Uracil phosphoribosyltransferase, chloroplastic (UPP) in Arabidopsis thaliana

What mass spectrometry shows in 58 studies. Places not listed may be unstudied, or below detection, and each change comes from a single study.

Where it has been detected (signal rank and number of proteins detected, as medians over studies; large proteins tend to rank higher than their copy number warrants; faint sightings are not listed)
rosette [rank 610 of 3800 (3 studies, 490 to 840)]
leaf epidermis (Arabidopsis thaliana with Fusarium graminearum) [rank 660 of 3600 (1 study)]
leaf epidermis [rank 710 of 3700 (1 study)]
seed [rank 1200 of 7800 (1 study)]
whole plant [rank 930 of 4600 (5 studies, 390 to 1200)]
seedling [rank 870 of 3900 (20 studies, middle half 610 to 1100)]
leaf [rank 860 of 2500 (15 studies, middle half 550 to 1100)]
shoot [rank 1100 of 3700 (5 studies, 400 to 1600)]
seedling (Arabidopsis thaliana with Actinacidiphila bryophytorum) [rank 950 of 2400 (1 study)]
cell suspension culture [rank 1500 of 4800 (1 study)]
seedling (Arabidopsis thaliana with Actinacidiphila cocklensis) [rank 1000 of 2400 (1 study)]
cultured cells [rank 1400 of 3500 (3 studies, 880 to 2000)]
dry seed [rank 1900 of 2800 (1 study)]
root [rank 3000 of 4800 (3 studies, 2700 to 3200)]

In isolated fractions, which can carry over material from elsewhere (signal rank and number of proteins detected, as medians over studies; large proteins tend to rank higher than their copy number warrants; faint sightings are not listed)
leaf, ammonium sulfate fraction [rank 160 of 1300 (1 study)]
seed, polysomes [rank 770 of 6400 (1 study)]
hypocotyl, cytosol [rank 660 of 2900 (1 study)]
cell suspension culture, soluble fraction [rank 1000 of 6000 (1 study)]
seed, monosomes [rank 1500 of 6300 (1 study)]

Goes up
seeds of Arabidopsis thaliana Col-0 | 48 h vs 26 h after imbibition | 2.3× (n=3)
whole seedlings of Arabidopsis thaliana Col-0 grown 3 days in the dark | 24 h white light vs 0 h (etiolated) | 2.2× (n=3)
whole seedlings of Arabidopsis thaliana Col-0 grown 3 days in the dark | 48 h white light vs 0 h (etiolated) | 3.5× (n=3)
whole seedlings of Arabidopsis thaliana Col-0 grown 3 days in the dark | 72 h white light vs 0 h (etiolated) | 3.7× (n=3)
whole seedlings of Arabidopsis thaliana Col-0 grown 3 days in the dark | 96 h white light vs 0 h (etiolated) | 3.6× (n=3)

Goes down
rosette leaves of Arabidopsis thaliana Col-0 plants | combined high light and chilling stress (72 h) vs control conditions, in Col-0 | 1.6× (n=3)
seeds of Arabidopsis thaliana accession Cvi-0 | imbibed (48 h) vs after-ripened seeds, monosomal fraction | 3.1× (n=3)
seedlings of Arabidopsis thaliana Col-0 | 150 mM NaCl for 2 days vs untreated, in Col-0 | 2× (n=3)
6-day-old Arabidopsis thaliana Col-0 seedlings | lincomycin vs untreated, in Col-0 | 2.3× (n=3)
6-day-old Arabidopsis thaliana gun1-102 mutant seedlings | lincomycin vs untreated, in gun1-102 mutant | 2.5× (n=3)
Arabidopsis thaliana plants | nitrogen starvation vs control with nitrogen, in atg5 knockout | 1.7× (n=4)

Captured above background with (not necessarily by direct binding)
anti-GFP pull-downs from Arabidopsis thaliana seedlings | GFP-FREE1 pull-down vs GFP alone | quantified only in GFP-FREE1 (n=3)